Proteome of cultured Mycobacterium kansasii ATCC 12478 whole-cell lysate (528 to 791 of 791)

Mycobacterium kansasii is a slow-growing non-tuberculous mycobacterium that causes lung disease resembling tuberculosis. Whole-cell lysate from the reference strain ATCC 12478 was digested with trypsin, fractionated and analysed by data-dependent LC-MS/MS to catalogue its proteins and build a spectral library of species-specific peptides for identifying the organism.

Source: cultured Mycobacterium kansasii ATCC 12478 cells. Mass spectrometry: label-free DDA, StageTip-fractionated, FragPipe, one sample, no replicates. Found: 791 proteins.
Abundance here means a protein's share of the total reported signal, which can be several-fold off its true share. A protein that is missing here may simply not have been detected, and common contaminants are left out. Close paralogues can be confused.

528. cysteine desulfurase (WP_023373323)	68 ppm
529. lipase LipE (WP_023368826)	68 ppm
530. GuaB1 family IMP dehydrogenase-related protein (WP_023364078)	68 ppm
531. biotin/lipoyl-binding protein (WP_036393854)	68 ppm
532. cation-translocating P-type ATPase (WP_036394888)	67 ppm
533. cytochrome bc complex cytochrome b subunit (WP_023364896)	66 ppm
534. methionine--tRNA ligase (WP_036393816)	66 ppm
535. acyl-CoA dehydrogenase (WP_036394758)	66 ppm
536. LLM class F420-dependent oxidoreductase (WP_023367523)	65 ppm
537. DNA polymerase III subunit delta (WP_099184951)	65 ppm
538. imidazoleglycerol-phosphate dehydratase HisB (WP_023373619)	65 ppm
539. Si-specific NAD(P)(+) transhydrogenase (WP_099185110)	64 ppm
540. FAD-dependent oxidoreductase (WP_225722948)	63 ppm
541. translational (WP_023366614)	63 ppm
542. DNA polymerase III subunit alpha (WP_023373553)	63 ppm
543. nicotinate phosphoribosyltransferase (WP_230589266)	62 ppm
544. bifunctional [glutamine synthetase] adenylyltransferase/[glutamine synthetase]-adenylyl-L-tyrosine phosphorylase (WP_023364974)	62 ppm
545. YebC/PmpR family DNA-binding transcriptional regulator (WP_023372907)	62 ppm
546. ribonuclease J (WP_023372518)	62 ppm
547. UDP-N-acetylmuramoyl-L-alanine--D-glutamate ligase (WP_036445161)	62 ppm
548. thiolase domain-containing protein (WP_023368366)	61 ppm
549. 3-oxoacyl-ACP reductase FabG (WP_023366155)	61 ppm
550. acyl-CoA desaturase (WP_023369457)	60 ppm
551. SMC-Scp complex subunit ScpB (WP_099184892)	60 ppm
552. ABC transporter ATP-binding protein (WP_023372119)	60 ppm
553. WhiB family transcriptional regulator (WP_160937920)	60 ppm
554. LLM class F420-dependent oxidoreductase (WP_023368360)	60 ppm
555. glycerol kinase (WP_036394523)	60 ppm
556. urease accessory protein UreG (WP_023364104)	59 ppm
557. ribosome silencing factor (WP_023365788)	59 ppm
558. ribosome biogenesis (WP_023373891)	58 ppm
559. acyl-CoA dehydrogenase (WP_036392225)	56 ppm
560. two-component system response regulator MprA (WP_036393573)	56 ppm
561. type II toxin-antitoxin system VapB family antitoxin (WP_023365661)	55 ppm
562. mycofactocin biosynthesis FMN-dependent deaminase MftD (WP_023370906)	54 ppm
563. diaminopimelate epimerase (WP_023372569)	54 ppm
564. enoyl-CoA hydratase/isomerase family protein (WP_023372670)	53 ppm
565. class I SAM-dependent methyltransferase (WP_023365476)	53 ppm
566. ArsA family ATPase (WP_023368610)	53 ppm
567. SDR family oxidoreductase (WP_036393866)	52 ppm
568. FAD-dependent thymidylate synthase (WP_023372514)	52 ppm
569. thiazole synthase (WP_230589188)	51 ppm
570. crotonase/enoyl-CoA hydratase family protein (WP_023370864)	51 ppm
571. CoA ester lyase (WP_103797780)	51 ppm
572. AarF/ABC1/UbiB kinase family protein (WP_023371762)	51 ppm
573. response regulator transcription factor (WP_023366010)	50 ppm
574. cell division protein FtsQ (WP_023364816)	50 ppm
575. trans-acting enoyl reductase family protein (WP_036392958)	50 ppm
576. hypothetical protein (WP_036445783)	50 ppm
577. ParA family protein (WP_036394155)	49 ppm
578. M28 family metallopeptidase (WP_036444064)	49 ppm
579. 3-isopropylmalate dehydratase large subunit (WP_023372190)	49 ppm
580. glycoside hydrolase family 65 protein (WP_023371191)	49 ppm
581. phosphoglyceromutase (WP_023370415)	49 ppm
582. chromosomal replication initiator protein DnaA (WP_036395213)	48 ppm
583. VOC family protein (WP_023366287)	48 ppm
584. lactate 2-monooxygenase (WP_023372324)	48 ppm
585. cysteine desulfurase-like protein (WP_023368833)	48 ppm
586. (3R)-hydroxyacyl-ACP dehydratase subunit HadA (WP_023370802)	47 ppm
587. DUF1003 domain-containing protein (WP_023366453)	47 ppm
588. LLM class F420-dependent oxidoreductase (WP_023367270)	47 ppm
589. 3-oxoacyl-ACP reductase FabG1 (WP_023373369)	46 ppm
590. HAMP domain-containing histidine kinase (WP_023364735)	45 ppm
591. NAD-dependent DNA ligase LigA (WP_036444331)	45 ppm
592. 3-oxoacyl-ACP reductase (WP_225722935)	45 ppm
593. nitronate monooxygenase family protein (WP_023364232)	45 ppm
594. acetyl-CoA C-acetyltransferase (WP_023366153)	44 ppm
595. hypothetical protein (WP_036395121)	44 ppm
596. ribonuclease III (WP_023372277)	44 ppm
597. adenosine deaminase (WP_023371373)	43 ppm
598. TetR/AcrR family transcriptional regulator (WP_023371728)	43 ppm
599. PhoH family protein (WP_036392639)	43 ppm
600. P1 family peptidase (WP_023366190)	43 ppm
601. SDR family oxidoreductase (WP_023372096)	43 ppm
602. hypothetical protein (WP_080674169)	43 ppm
603. tryptophan synthase subunit alpha (WP_023373648)	42 ppm
604. CoA transferase (WP_023366675)	42 ppm
605. type VII secretion protein EccB (WP_023363975)	42 ppm
606. HAD-IB family hydrolase (WP_023368586)	42 ppm
607. aldehyde dehydrogenase (WP_023369748)	42 ppm
608. cysteine--tRNA ligase (WP_023368491)	42 ppm
609. long-chain fatty acid--CoA ligase (WP_023368777)	42 ppm
610. signal recognition particle-docking protein FtsY (WP_023372283)	42 ppm
611. sulfate ABC transporter substrate-binding protein (WP_023365730)	41 ppm
612. NAD(P)H-dependent glycerol-3-phosphate dehydrogenase (WP_023370622)	41 ppm
613. glucose-1-phosphate thymidylyltransferase RfbA (WP_023369997)	41 ppm
614. 2-succinyl-5-enolpyruvyl-6-hydroxy-3-cyclohexene-1-carboxylic-acid synthase (WP_023370603)	41 ppm
615. TetR/AcrR family transcriptional regulator (WP_023367714)	40 ppm
616. adenylate/guanylate cyclase domain-containing protein (WP_023368567)	40 ppm
617. acyl-CoA synthetase (WP_042312186)	40 ppm
618. competence/damage-inducible protein A (WP_036394073)	39 ppm
619. phosphotransferase family protein (WP_023368804)	39 ppm
620. 23S rRNA (guanosine(2251)-2'-O)-methyltransferase RlmB (WP_023368490)	39 ppm
621. OB-fold nucleic acid binding domain-containing protein (WP_036391390)	39 ppm
622. enoyl-CoA hydratase-related protein (WP_023364182)	39 ppm
623. type VII secretion protein EccE (WP_023368941)	39 ppm
624. TIGR02569 family protein (WP_023371734)	39 ppm
625. 3-phosphoshikimate 1-carboxyvinyltransferase (WP_103797896)	38 ppm
626. CoA-transferase (WP_099185001)	38 ppm
627. DEAD/DEAH box helicase (WP_023367515)	38 ppm
628. D,D-transpeptidase PbpA (WP_023369063)	37 ppm
629. deoxyguanosinetriphosphate triphosphohydrolase (WP_023365596)	37 ppm
630. inorganic diphosphatase (WP_023368551)	37 ppm
631. Stk1 family PASTA domain-containing Ser/Thr kinase (WP_023369061)	37 ppm
632. PadR family transcriptional regulator (WP_023369138)	37 ppm
633. bifunctional riboflavin kinase/FAD synthetase (WP_023372448)	36 ppm
634. acyl-CoA dehydrogenase family protein (WP_023365769)	36 ppm
635. SDR family oxidoreductase (WP_023370407)	36 ppm
636. Rv2175c family DNA-binding protein (WP_023364854)	36 ppm
637. VWA domain-containing protein (WP_023367257)	36 ppm
638. maltose alpha-D-glucosyltransferase (WP_036395041)	35 ppm
639. heme A synthase (WP_036392222)	35 ppm
640. acyl-CoA dehydrogenase (WP_023369762)	35 ppm
641. acyl-CoA dehydrogenase family protein (WP_023367493)	34 ppm
642. acetyltransferase (WP_023372127)	34 ppm
643. 1,4-alpha-glucan branching protein (WP_036392867)	33 ppm
644. pyridoxal phosphate-dependent aminotransferase (WP_042312308)	33 ppm
645. ribosome-associated translation inhibitor RaiA (WP_023371576)	33 ppm
646. aminotransferase class I/II-fold pyridoxal phosphate-dependent enzyme (WP_023373082)	33 ppm
647. porphobilinogen synthase (WP_023370476)	32 ppm
648. type I polyketide synthase (WP_023364595)	32 ppm
649. metallophosphoesterase (WP_023368613)	32 ppm
650. flavin-dependent monooxygenase oxygenase subunit HsaA (WP_023368468)	32 ppm
651. steroid 3-ketoacyl-CoA thiolase (WP_023368417)	32 ppm
652. DUF58 domain-containing protein (WP_023373361)	31 ppm
653. magnesium chelatase subunit D family protein (WP_023372409)	31 ppm
654. hypothetical protein (WP_023371383)	31 ppm
655. LLM class F420-dependent oxidoreductase (WP_023363972)	31 ppm
656. transglycosylase/D,D-transpeptidase PonA2 (WP_023368612)	31 ppm
657. acyl-CoA dehydrogenase family protein (WP_023368808)	30 ppm
658. thioredoxin domain-containing protein (WP_023366935)	30 ppm
659. dTDP-glucose 4,6-dehydratase (WP_023371058)	30 ppm
660. Holliday junction branch migration DNA helicase RuvB (WP_023372924)	30 ppm
661. MMPL family transporter (WP_036395878)	30 ppm
662. acyl-[acyl-carrier-protein] thioesterase (WP_023370375)	30 ppm
663. manganese-binding transcriptional regulator MntR (WP_023372447)	30 ppm
664. methylmalonyl Co-A mutase-associated (WP_036395430)	29 ppm
665. amidase (WP_023366375)	29 ppm
666. imidazole glycerol phosphate synthase subunit HisF (WP_036395352)	29 ppm
667. ABC transporter ATP-binding protein (WP_023372643)	29 ppm
668. 4-alpha-glucanotransferase (WP_036394231)	29 ppm
669. FAD-binding dehydrogenase (WP_099184334)	28 ppm
670. NAD(P)(+) transhydrogenase (Re/Si-specific) subunit beta (WP_023369535)	28 ppm
671. 16S rRNA (cytidine(1402)-2'-O)-methyltransferase (WP_023367131)	28 ppm
672. 3-isopropylmalate dehydratase small subunit (WP_023372191)	28 ppm
673. MBL fold metallo-hydrolase (WP_023368113)	28 ppm
674. acyl-CoA/acyl-ACP dehydrogenase (WP_023367240)	28 ppm
675. protein translocase subunit SecD (WP_023372940)	27 ppm
676. histidinol-phosphate transaminase (WP_023373617)	27 ppm
677. alpha/beta fold hydrolase (WP_023368467)	27 ppm
678. DNA repair protein RadA (WP_036394472)	27 ppm
679. bifunctional RNase H/acid phosphatase (WP_023365037)	27 ppm
680. TetR family transcriptional regulator (WP_036394925)	27 ppm
681. diiron oxygenase (WP_036393584)	26 ppm
682. protoporphyrinogen oxidase (WP_036391397)	26 ppm
683. D-alanyl-D-alanine carboxypeptidase/D-alanyl-D-alanine-endopeptidase (WP_023368550)	25 ppm
684. acyl-CoA dehydrogenase family protein (WP_023369085)	25 ppm
685. TetR/AcrR family transcriptional regulator (WP_023371438)	25 ppm
686. CBS domain-containing protein (WP_023365747)	25 ppm
687. DUF3556 domain-containing protein (WP_023366786)	25 ppm
688. SDR family oxidoreductase (WP_023364202)	24 ppm
689. DUF3710 domain-containing protein (WP_023372627)	24 ppm
690. DUF3046 domain-containing protein (WP_080674143)	24 ppm
691. bifunctional pyr operon transcriptional regulator/uracil phosphoribosyltransferase PyrR (WP_023373109)	24 ppm
692. bifunctional UDP-N-acetylglucosamine diphosphorylase/glucosamine-1-phosphate N-acetyltransferase (WP_023367090)	23 ppm
693. M20 family metallopeptidase (WP_023371395)	23 ppm
694. crotonase/enoyl-CoA hydratase family protein (WP_023366690)	23 ppm
695. replication-associated recombination protein A (WP_023373029)	23 ppm
696. crotonase/enoyl-CoA hydratase family protein (WP_230589257)	22 ppm
697. NAD(P)H-quinone dehydrogenase (WP_023371405)	22 ppm
698. succinyldiaminopimelate transaminase (WP_023366592)	22 ppm
699. methylmalonyl-CoA mutase small subunit (WP_023373411)	22 ppm
700. NADH:flavin oxidoreductase (WP_023371278)	22 ppm
701. Mrp/NBP35 family ATP-binding protein (WP_023366457)	21 ppm
702. MMPL family transporter (WP_023365777)	21 ppm
703. ferritin-like fold-containing protein (WP_023371720)	21 ppm
704. RelA/SpoT family protein (WP_036392150)	21 ppm
705. ATP-dependent DNA ligase (WP_023368756)	21 ppm
706. glucose-6-phosphate dehydrogenase (WP_042311994)	21 ppm
707. hypothetical protein (WP_023369808)	20 ppm
708. M13 family metallopeptidase (WP_036395913)	20 ppm
709. 30S ribosomal protein S12 (WP_023370876)	20 ppm
710. manganese-exporting P-type ATPase CtpC (WP_036444227)	20 ppm
711. ParA family protein (WP_042313663)	20 ppm
712. acyl-CoA ligase FadD12 (WP_023373213)	20 ppm
713. homoserine kinase (WP_036392863)	20 ppm
714. nucleoside hydrolase (WP_023371223)	20 ppm
715. type I pantothenate kinase (WP_023366919)	19 ppm
716. NAD(P)/FAD-dependent oxidoreductase (WP_023370626)	19 ppm
717. CCA tRNA nucleotidyltransferase (WP_023368979)	19 ppm
718. SDR family oxidoreductase (WP_023364709)	19 ppm
719. TetR/AcrR family transcriptional regulator (WP_023370874)	19 ppm
720. SDR family NAD(P)-dependent oxidoreductase (WP_023370302)	19 ppm
721. heat-inducible transcriptional repressor HrcA (WP_023365659)	19 ppm
722. acyl-CoA thioesterase II (WP_023372903)	19 ppm
723. glycerol-3-phosphate dehydrogenase/oxidase (WP_023365089)	19 ppm
724. LLM class F420-dependent oxidoreductase (WP_023368909)	18 ppm
725. TetR/AcrR family transcriptional regulator (WP_023369541)	18 ppm
726. crotonase/enoyl-CoA hydratase family protein (WP_023370347)	18 ppm
727. glycoside hydrolase family 57 protein (WP_023372141)	18 ppm
728. LGFP repeat-containing protein (WP_023372577)	17 ppm
729. mycobacterial-type methylenetetrahydrofolate reductase (WP_023364848)	17 ppm
730. tRNA (N6-isopentenyl adenosine(37)-C2)-methylthiotransferase MiaB (WP_230589211)	17 ppm
731. type VII secretion protein EccC (WP_023368951)	17 ppm
732. RrF2 family transcriptional regulator (WP_023366291)	17 ppm
733. 3-oxosteroid 1-dehydrogenase (WP_036396071)	17 ppm
734. DNA helicase PcrA (WP_023367282)	17 ppm
735. endonuclease NucS (WP_036392865)	16 ppm
736. Mur ligase family protein (WP_023368714)	16 ppm
737. glutaredoxin family protein (WP_036394815)	16 ppm
738. acetolactate synthase small subunit (WP_023372174)	16 ppm
739. amidohydrolase (WP_023370597)	16 ppm
740. HIT domain-containing protein (WP_023372888)	16 ppm
741. NAD(P)/FAD-dependent oxidoreductase (WP_023372177)	16 ppm
742. 30S ribosomal protein S15 (WP_023372450)	16 ppm
743. LLM class F420-dependent oxidoreductase (WP_023371111)	16 ppm
744. beta-ketoacyl-ACP synthase III (WP_023370557)	15 ppm
745. DNA primase (WP_023365594)	15 ppm
746. acyl-CoA synthetase (WP_023373792)	15 ppm
747. penicillin-binding protein (WP_036394850)	15 ppm
748. FAD-dependent oxidoreductase (WP_023371967)	15 ppm
749. LLM class F420-dependent oxidoreductase (WP_023369561)	14 ppm
750. AAA family ATPase (WP_023370290)	14 ppm
751. class I SAM-dependent methyltransferase (WP_023368722)	14 ppm
752. aldehyde dehydrogenase family protein (WP_023366754)	14 ppm
753. oxidoreductase (WP_036391196)	14 ppm
754. acyl-CoA dehydrogenase family protein (WP_023368411)	13 ppm
755. TetR family transcriptional regulator (WP_023371559)	13 ppm
756. type VII secretion AAA-ATPase EccA (WP_181024894)	13 ppm
757. NAD(P)-dependent oxidoreductase (WP_023364380)	12 ppm
758. glutamine-hydrolyzing carbamoyl-phosphate synthase small subunit (WP_023373117)	12 ppm
759. primosomal protein N' (WP_023373150)	12 ppm
760. amidase (WP_023368252)	12 ppm
761. malto-oligosyltrehalose synthase (WP_023373575)	12 ppm
762. MtrAB system accessory lipoprotein LpqB (WP_042313846)	11 ppm
763. CoA transferase (WP_023371924)	11 ppm
764. cyclopropane mycolic acid synthase (WP_023370381)	11 ppm
765. phenylalanine--tRNA ligase subunit alpha (WP_023373743)	11 ppm
766. acyl-CoA dehydrogenase family protein (WP_023365570)	11 ppm
767. TetR/AcrR family transcriptional regulator (WP_023367088)	11 ppm
768. (3R)-hydroxyacyl-ACP dehydratase subunit HadC (WP_023370806)	11 ppm
769. zinc metalloprotease HtpX (WP_023370617)	10 ppm
770. N-acetylmuramoyl-L-alanine amidase (WP_023369000)	10 ppm
771. cysteine synthase A (WP_023365586)	10 ppm
772. acyl-CoA dehydrogenase (WP_023368333)	10 ppm
773. glutathione S-transferase C-terminal domain-containing protein (WP_023363479)	9.8 ppm
774. thymidylate synthase (WP_036392057)	9.7 ppm
775. phosphoglucosamine mutase (WP_023371105)	9.1 ppm
776. mycofactocin-coupled SDR family oxidoreductase (WP_023367718)	9.1 ppm
777. protein kinase (WP_099184935)	9 ppm
778. 3-hydroxyisobutyrate dehydrogenase (WP_023371026)	8.7 ppm
779. arabinosyltransferase EmbB (WP_178131780)	7.9 ppm
780. 3-(cis-5,6-dihydroxycyclohexa-1,3-dien-1-yl)propanoate dehydrogenase (WP_036391295)	7.7 ppm
781. aldehyde dehydrogenase family protein (WP_023371440)	7.5 ppm
782. UDP-N-acetylmuramoyl-L-alanyl-D-glutamate--2,6-diaminopimelate ligase (WP_023364830)	7.3 ppm
783. UDP-N-acetylmuramate--L-alanine ligase (WP_023364818)	7 ppm
784. SDR family NAD(P)-dependent oxidoreductase (WP_023364621)	6.5 ppm
785. 4-hydroxy-tetrahydrodipicolinate synthase (WP_036392065)	5.6 ppm
786. SDR family oxidoreductase (WP_036391598)	4.5 ppm
787. OB-fold domain-containing protein (WP_036393960)	4.5 ppm
788. APC family permease (WP_023372639)	4.4 ppm
789. substrate-binding domain-containing protein (WP_023368481)	3.5 ppm
790. HAD-IB family hydrolase (WP_023370457)	3.4 ppm
791. acetyl-CoA acetyltransferase (WP_023364151)	3.3 ppm